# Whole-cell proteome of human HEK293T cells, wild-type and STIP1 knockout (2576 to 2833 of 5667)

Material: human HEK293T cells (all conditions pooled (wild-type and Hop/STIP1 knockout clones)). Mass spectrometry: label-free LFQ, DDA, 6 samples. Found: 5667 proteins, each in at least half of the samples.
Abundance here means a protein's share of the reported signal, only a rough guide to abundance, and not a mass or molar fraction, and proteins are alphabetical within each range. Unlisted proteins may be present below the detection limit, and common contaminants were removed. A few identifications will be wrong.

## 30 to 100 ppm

| gene | accession | protein name |
| --- | --- | --- |
| ABCB7 | O75027 | Iron-sulfur clusters transporter ABCB7, mitochondrial |
| ADAM10 | O14672 | Disintegrin and metalloproteinase domain-containing protein 10 |
| ADPGK | Q9BRR6 | ADP-dependent glucokinase |
| ARIH2 | O95376 | E3 ubiquitin-protein ligase ARIH2 |
| ARL6IP5 | O75915 | PRA1 family protein 3 |
| ATP5IF1 | Q9UII2 | ATPase inhibitor, mitochondrial |
| ATP6V0A1 | Q93050 | V-type proton ATPase 116 kDa subunit a 1 |
| ATP6V0D1 | P61421 | V-type proton ATPase subunit d 1 |
| BCR | P11274 | Breakpoint cluster region protein |
| BRD8 | B5MCW3 | Bromodomain-containing protein 8 |
| C12orf57 | Q99622 | Protein C10 |
| C19orf25 | Q9UFG5 | UPF0449 protein C19orf25 |
| C5orf24 | Q7Z6I8 | UPF0461 protein C5orf24 |
| CBX8 | Q9HC52 | Chromobox protein homolog 8 |
| CCDC6 | Q16204 | Coiled-coil domain-containing protein 6 |
| CDC42BPB | Q9Y5S2 | Serine/threonine-protein kinase MRCK beta |
| CDK5 | Q00535 | Cyclin-dependent kinase 5 |
| CDK5RAP3 | Q96JB5 | CDK5 regulatory subunit-associated protein 3 |
| CHRAC1 | Q9NRG0 | Chromatin accessibility complex protein 1 |
| COX7A2L | O14548 | Cytochrome c oxidase subunit 7A2-like, mitochondrial |
| CUSTOS | Q96C57 | Protein CUSTOS |
| DHX57 | Q6P158 | Putative ATP-dependent RNA helicase DHX57 |
| DNAJB6 | O75190 | DnaJ homolog subfamily B member 6 |
| DNAJC10 | Q8IXB1 | DnaJ homolog subfamily C member 10 |
| DTNA | Q9Y4J8 | Dystrobrevin alpha |
| EED | O75530 | Polycomb protein EED |
| EIF2B2 | P49770 | Translation initiation factor eIF2B subunit beta |
| EIF2D | P41214 | Eukaryotic translation initiation factor 2D |
| EP400 | Q96L91 | E1A-binding protein p400 |
| EXD2 | Q9NVH0 | Exonuclease 3'-5' domain-containing protein 2 |
| FAR1 | Q8WVX9 | Fatty acyl-CoA reductase 1 |
| GABARAPL2 | P60520 | Gamma-aminobutyric acid receptor-associated protein-like 2 |
| GAK | O14976 | Cyclin-G-associated kinase |
| GFM2 | Q969S9 | Ribosome-releasing factor 2, mitochondrial |
| GIT1 | Q9Y2X7 | ARF GTPase-activating protein GIT1 |
| GLMN | Q92990 | Glomulin |
| GMPPB | Q9Y5P6 | Mannose-1-phosphate guanylyltransferase catalytic subunit beta |
| GPT2 | Q8TD30 | Alanine aminotransferase 2 |
| GTPBP3 | Q969Y2 | 5-taurinomethyluridine-[tRNA] synthase subunit GTPB3, mitochondrial |
| HAUS6 | Q7Z4H7 | HAUS augmin-like complex subunit 6 |
| HMGN4 | O00479 | High mobility group nucleosome-binding domain-containing protein 4 |
| HPF1 | Q9NWY4 | Histone PARylation factor 1 |
| HTRA2 | O43464 | Serine protease HTRA2, mitochondrial |
| INF2 | Q27J81 | Inverted formin-2 |
| IPO11 | Q9UI26 | Importin-11 |
| ISY1 | Q9ULR0 | Pre-mRNA-splicing factor ISY1 homolog |
| KAT7 | O95251 | Histone acetyltransferase KAT7 |
| LLPH | Q9BRT6 | Protein LLP homolog |
| LRP1 | Q07954 | Prolow-density lipoprotein receptor-related protein 1 |
| LSM12 | Q3MHD2 | Protein LSM12 |
| LSM14A | Q8ND56 | Protein LSM14 homolog A |
| M6PR | P20645 | Cation-dependent mannose-6-phosphate receptor |
| MOB1A | Q9H8S9 | MOB kinase activator 1A |
| MPHOSPH8 | Q99549 | M-phase phosphoprotein 8 |
| MRPL3 | P09001 | Large ribosomal subunit protein uL3m |
| MRPL32 | Q9BYC8 | Large ribosomal subunit protein bL32m |
| MRPS12 | O15235 | Small ribosomal subunit protein uS12m |
| NDUFB6 | O95139 | NADH dehydrogenase [ubiquinone] 1 beta subcomplex subunit 6 |
| NDUFB8 | O95169 | NADH dehydrogenase [ubiquinone] 1 beta subcomplex subunit 8, mitochondrial |
| NISCH | Q9Y2I1 | Nischarin |
| NUDCD2 | Q8WVJ2 | NudC domain-containing protein 2 |
| NXN | Q6DKJ4 | Nucleoredoxin |
| OGFOD1 | Q8N543 | Prolyl 3-hydroxylase OGFOD1 |
| OGFR | Q9NZT2 | Opioid growth factor receptor |
| P4HA2 | O15460 | Prolyl 4-hydroxylase subunit alpha-2 |
| PBK | Q96KB5 | Lymphokine-activated killer T-cell-originated protein kinase |
| PCYOX1 | Q9UHG3 | Prenylcysteine oxidase 1 |
| PDCL3 | Q9H2J4 | Phosducin-like protein 3 |
| PDLIM7 | Q9NR12 | PDZ and LIM domain protein 7 |
| PEA15 | Q15121 | Astrocytic phosphoprotein PEA-15 |
| PFDN4 | Q9NQP4 | Prefoldin subunit 4 |
| PIR | O00625 | Pirin |
| PLD3 | Q8IV08 | 5'-3' exonuclease PLD3 |
| POLR1F | Q3B726 | DNA-directed RNA polymerase I subunit RPA43 |
| POLR2G | P62487 | DNA-directed RNA polymerase II subunit RPB7 |
| PTP4A2 | Q12974 | Protein tyrosine phosphatase type IVA 2 |
| RAB9A | P51151 | Ras-related protein Rab-9A |
| RAP2C | Q9Y3L5 | Ras-related protein Rap-2c |
| RBBP5 | Q15291 | Retinoblastoma-binding protein 5 |
| RING1 | Q06587 | E3 ubiquitin-protein ligase RING1 |
| RIOK1 | Q9BRS2 | Serine/threonine-protein kinase RIO1 |
| RNASEH2C | Q8TDP1 | Ribonuclease H2 subunit C |
| RNF214 | Q8ND24 | RING finger protein 214 |
| RTCA | O00442 | RNA 3'-terminal phosphate cyclase |
| SCAF1 | Q9H7N4 | Splicing factor, arginine/serine-rich 19 |
| SCOC | Q9UIL1 | Short coiled-coil protein |
| SCPEP1 | Q9HB40 | Retinoid-inducible serine carboxypeptidase |
| SEC24B | O95487 | Protein transport protein Sec24B |
| SH3BGRL3 | Q9H299 | SH3 domain-binding glutamic acid-rich-like protein 3 |
| SH3PXD2B | A1X283 | SH3 and PX domain-containing protein 2B |
| SLC39A7 | Q92504 | Zinc transporter SLC39A7 |
| SNX9 | Q9Y5X1 | Sorting nexin-9 |
| SRGAP2 | O75044 | SLIT-ROBO Rho GTPase-activating protein 2 |
| SRSF4 | Q08170 | Serine/arginine-rich splicing factor 4 |
| STX18 | Q9P2W9 | Syntaxin-18 |
| TATDN1 | Q6P1N9 | Deoxyribonuclease TATDN1 |
| TBC1D13 | Q9NVG8 | TBC1 domain family member 13 |
| TCAF1 | Q9Y4C2 | TRPM8 channel-associated factor 1 |
| TFAP2A | P05549 | Transcription factor AP-2-alpha |
| TIMM23/TIMM23B | O14925 | Mitochondrial import inner membrane translocase subunit Tim23 |
| TMED1 | Q13445 | Transmembrane emp24 domain-containing protein 1 |
| TMEM126A | Q9H061 | Transmembrane protein 126A |
| TMEM165 | Q9HC07 | Putative divalent cation/proton antiporter TMEM165 |
| TRUB1 | Q8WWH5 | Pseudouridylate synthase TRUB1 |
| TUBB4A | P04350 | Tubulin beta-4A chain |
| UAP1 | Q16222 | UDP-N-acetylhexosamine pyrophosphorylase |
| UBE2T | Q9NPD8 | Ubiquitin-conjugating enzyme E2 T |
| UBR7 | Q8N806 | Putative E3 ubiquitin-protein ligase UBR7 |
| USP36 | Q9P275 | Ubiquitin carboxyl-terminal hydrolase 36 |
| UTP25 | Q68CQ4 | U3 small nucleolar RNA-associated protein 25 homolog |
| VWA8 | A3KMH1 | von Willebrand factor A domain-containing protein 8 |
| WASL | O00401 | Actin nucleation-promoting factor WASL |
| WNK1 | Q9H4A3 | Serine/threonine-protein kinase WNK1 |
| WRAP53 | Q9BUR4 | Telomerase Cajal body protein 1 |

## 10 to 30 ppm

| gene name | accession | protein name |
| --- | --- | --- |
| ABCB10 | Q9NRK6 | ATP-binding cassette sub-family B member 10, mitochondrial |
| ABCC1 | P33527 | Multidrug resistance-associated protein 1 |
| ACOT9 | Q9Y305 | Acyl-coenzyme A thioesterase 9, mitochondrial |
| ACSL1 | P33121 | Long-chain-fatty-acid--CoA ligase 1 |
| ADISSP | Q9GZN8 | Adipose-secreted signaling protein |
| ANK2 | Q01484 | Ankyrin-2 |
| ARFGAP1 | Q8N6T3 | ADP-ribosylation factor GTPase-activating protein 1 |
| ARPC5L | Q9BPX5 | Actin-related protein 2/3 complex subunit 5-like protein |
| ASAH1 | Q13510 | Acid ceramidase |
| ASMTL | O95671 | Probable bifunctional dTTP/UTP pyrophosphatase/methyltransferase protein |
| ATPAF1 | Q5TC12 | ATP synthase mitochondrial F1 complex assembly factor 1 |
| AUP1 | Q9Y679 | Lipid droplet-regulating VLDL assembly factor AUP1 |
| BCKDHB | P21953 | 2-oxoisovalerate dehydrogenase subunit beta, mitochondrial |
| BLM | P54132 | RecQ-like DNA helicase BLM |
| C11orf98 | E9PRG8 | Uncharacterized protein C11orf98 |
| CCDC134 | Q9H6E4 | Coiled-coil domain-containing protein 134 |
| CDC42EP1 | Q00587 | Cdc42 effector protein 1 |
| CDK11B/CDK11A | P21127 | Cyclin-dependent kinase 11B |
| CDK2AP1 | O14519 | Cyclin-dependent kinase 2-associated protein 1 |
| CEP350 | Q5VT06 | Centrosome-associated protein 350 |
| CHCHD10 | Q8WYQ3 | Coiled-coil-helix-coiled-coil-helix domain-containing protein 10, mitochondrial |
| CNOT2 | Q9NZN8 | CCR4-NOT transcription complex subunit 2 |
| CTDSPL2 | Q05D32 | CTD small phosphatase-like protein 2 |
| CWC22 | Q9HCG8 | Pre-mRNA-splicing factor CWC22 homolog |
| DDX55 | Q8NHQ9 | ATP-dependent RNA helicase DDX55 |
| DHRS4 | Q9BTZ2 | Dehydrogenase/reductase SDR family member 4 |
| DHX16 | O60231 | Pre-mRNA-splicing factor ATP-dependent RNA helicase DHX16 |
| ECHDC1 | Q9NTX5 | Ethylmalonyl-CoA decarboxylase |
| ELOVL5 | Q9NYP7 | Very long chain fatty acid elongase 5 |
| EMC8 | O43402 | ER membrane protein complex subunit 8 |
| ERCC6L | Q2NKX8 | DNA excision repair protein ERCC-6-like |
| F11R | Q9Y624 | Junctional adhesion molecule A |
| FANCD2 | Q9BXW9 | Fanconi anemia group D2 protein |
| FDX1 | P10109 | Adrenodoxin, mitochondrial |
| FKBP15 | Q5T1M5 | FK506-binding protein 15 |
| FKBP7 | Q9Y680 | Peptidyl-prolyl cis-trans isomerase FKBP7 |
| FLYWCH2 | Q96CP2 | FLYWCH family member 2 |
| FNTA | P49354 | Protein farnesyltransferase/geranylgeranyltransferase type-1 subunit alpha |
| FSAF1 | Q8NDD1 | 40S small subunit processome assembly factor 1 |
| GALK2 | Q01415 | N-acetylgalactosamine kinase |
| GATB | O75879 | Glutamyl-tRNA(Gln) amidotransferase subunit B, mitochondrial |
| GATC | O43716 | Glutamyl-tRNA(Gln) amidotransferase subunit C, mitochondrial |
| GLRX | P35754 | Glutaredoxin-1 |
| GM2A | P17900 | Ganglioside GM2 activator |
| GMPPA | Q96IJ6 | Mannose-1-phosphate guanylyltransferase regulatory subunit alpha |
| GNA11 | P29992 | Guanine nucleotide-binding protein subunit alpha-11 |
| GNE | Q9Y223 | Bifunctional UDP-N-acetylglucosamine 2-epimerase/N-acetylmannosamine kinase |
| GNPDA1 | P46926 | Glucosamine-6-phosphate deaminase 1 |
| GOPC | Q9HD26 | Golgi-associated PDZ and coiled-coil motif-containing protein |
| GPC4 | O75487 | Glypican-4 |
| GTF2B | Q00403 | Transcription initiation factor IIB |
| GTPBP10 | A4D1E9 | GTP-binding protein 10 |
| HEXIM1 | O94992 | Protein HEXIM1 |
| HLA-C | P10321 | HLA class I histocompatibility antigen, C alpha chain |
| HMG20A | Q9NP66 | High mobility group protein 20A |
| HSPA13 | P48723 | Heat shock 70 kDa protein 13 |
| INIP | Q9NRY2 | SOSS complex subunit C |
| INTS1 | Q8N201 | Integrator complex subunit 1 |
| INTS14 | Q96SY0 | Integrator complex subunit 14 |
| IVD | P26440 | Isovaleryl-CoA dehydrogenase, mitochondrial |
| LIG1 | P18858 | DNA ligase 1 |
| LLGL1 | Q15334 | Lethal(2) giant larvae protein homolog 1 |
| LNPK | Q9C0E8 | Endoplasmic reticulum junction formation protein lunapark |
| LSG1 | Q9H089 | Large subunit GTPase 1 homolog |
| LUC7L | Q9NQ29 | Putative RNA-binding protein Luc7-like 1 |
| MAGT1 | Q9H0U3 | Dolichyl-diphosphooligosaccharide--protein glycosyltransferase subunit MAGT1 |
| MED1 | Q15648 | Mediator of RNA polymerase II transcription subunit 1 |
| MEMO1 | Q9Y316 | Protein MEMO1 |
| MEPCE | Q7L2J0 | 7SK snRNA methylphosphate capping enzyme |
| MPZL1 | O95297 | Myelin protein zero-like protein 1 |
| MRPL18 | Q9H0U6 | Large ribosomal subunit protein uL18m |
| MRPL2 | Q5T653 | Large ribosomal subunit protein uL2m |
| MRPL27 | Q9P0M9 | Large ribosomal subunit protein bL27m |
| MRPL30 | Q8TCC3 | Large ribosomal subunit protein uL30m |
| MRPL48 | Q96GC5 | Large ribosomal subunit protein mL48 |
| MRPS14 | O60783 | Small ribosomal subunit protein uS14m |
| MRPS18A | Q9NVS2 | Large ribosomal subunit protein mL66 |
| MSTO1 | Q9BUK6 | Protein misato homolog 1 |
| MYH14 | Q7Z406 | Myosin-14 |
| NADK2 | Q4G0N4 | NAD kinase 2, mitochondrial |
| NCBP3 | Q53F19 | Nuclear cap-binding protein subunit 3 |
| NECTIN2 | Q92692 | Nectin-2 |
| NOM1 | Q5C9Z4 | Nucleolar MIF4G domain-containing protein 1 |
| NUCB1 | Q02818 | Nucleobindin-1 |
| NUP42 | O15504 | Nucleoporin NUP42 |
| OCRL | Q01968 | Inositol polyphosphate 5-phosphatase OCRL |
| OSGEP | Q9NPF4 | tRNA N6-adenosine threonylcarbamoyltransferase |
| PELO | Q9BRX2 | Protein pelota homolog |
| PLCB3 | Q01970 | 1-phosphatidylinositol 4,5-bisphosphate phosphodiesterase beta-3 |
| PML | P29590 | Protein PML |
| POLE | Q07864 | DNA polymerase epsilon catalytic subunit A |
| POLR2D | O15514 | DNA-directed RNA polymerase II subunit RPB4 |
| PPP4C | P60510 | Serine/threonine-protein phosphatase 4 catalytic subunit |
| PPP6R1 | Q9UPN7 | Serine/threonine-protein phosphatase 6 regulatory subunit 1 |
| PRKAR1A | P10644 | cAMP-dependent protein kinase type I-alpha regulatory subunit |
| PRXL2A | Q9BRX8 | Peroxiredoxin-like 2A |
| PSME4 | Q14997 | Proteasome activator complex subunit 4 |
| PTBP3 | O95758 | Polypyrimidine tract-binding protein 3 |
| PTGFRN | Q9P2B2 | Prostaglandin F2 receptor negative regulator |
| PTPN23 | Q9H3S7 | Tyrosine-protein phosphatase non-receptor type 23 |
| PVR | P15151 | Poliovirus receptor |
| QTRT2 | Q9H974 | Queuine tRNA-ribosyltransferase accessory subunit 2 |
| RADX | Q6NSI4 | RPA-related protein RADX |
| RBM12B | Q8IXT5 | RNA-binding protein 12B |
| RBM33 | Q96EV2 | RNA-binding protein 33 |
| RBMS1 | P29558 | RNA-binding motif, single-stranded-interacting protein 1 |
| RDH13 | Q8NBN7 | Retinol dehydrogenase 13 |
| RINT1 | Q6NUQ1 | RAD50-interacting protein 1 |
| RIOX2 | Q8IUF8 | Ribosomal oxygenase 2 |
| RNF138 | Q8WVD3 | E3 ubiquitin-protein ligase RNF138 |
| RPP30 | P78346 | Ribonuclease P protein subunit p30 |
| SAR1B | Q9Y6B6 | Small COPII coat GTPase SAR1B |
| SEC24D | O94855 | Protein transport protein Sec24D |
| SELENOF | O60613 | Selenoprotein F |
| SETD3 | Q86TU7 | Actin-histidine N-methyltransferase |
| SLC25A4 | P12235 | ADP/ATP translocase 1 |
| SLMAP | Q14BN4 | Sarcolemmal membrane-associated protein |
| SRBD1 | Q8N5C6 | S1 RNA-binding domain-containing protein 1 |
| SRCAP | Q6ZRS2 | Helicase SRCAP |
| STAM | Q92783 | Signal transducing adapter molecule 1 |
| STAT3 | P40763 | Signal transducer and activator of transcription 3 |
| STAU2 | Q9NUL3 | Double-stranded RNA-binding protein Staufen homolog 2 |
| STK4 | Q13043 | Serine/threonine-protein kinase 4 |
| STX7 | O15400 | Syntaxin-7 |
| TDRKH | Q9Y2W6 | Tudor and KH domain-containing protein |
| TIMMDC1 | Q9NPL8 | Complex I assembly factor TIMMDC1, mitochondrial |
| TLE1 | Q04724 | Transducin-like enhancer protein 1 |
| TM9SF1 | O15321 | Transmembrane 9 superfamily member 1 |
| TM9SF2 | Q99805 | Transmembrane 9 superfamily member 2 |
| TMUB1 | Q9BVT8 | Transmembrane and ubiquitin-like domain-containing protein 1 |
| TOMM7 | Q9P0U1 | Mitochondrial import receptor subunit TOM7 homolog |
| TRIP4 | Q15650 | Activating signal cointegrator 1 |
| TXNDC9 | O14530 | Thioredoxin domain-containing protein 9 |
| VASP | P50552 | Vasodilator-stimulated phosphoprotein |
| VPS45 | Q9NRW7 | Vacuolar protein sorting-associated protein 45 |
| WAC | Q9BTA9 | WW domain-containing adapter protein with coiled-coil |
| WASF1 | Q92558 | Actin-binding protein WASF1 |
| WBP2 | Q969T9 | WW domain-binding protein 2 |
| WDR26 | Q9H7D7 | WD repeat-containing protein 26 |
| YEATS2 | Q9ULM3 | YEATS domain-containing protein 2 |
| ZC3HC1 | Q86WB0 | Zinc finger C3HC-type protein 1 |
| ZNF148 | Q9UQR1 | Zinc finger protein 148 |
| ZNF687 | Q8N1G0 | Zinc finger protein 687 |
| ZNF787 | Q6DD87 | Zinc finger protein 787 |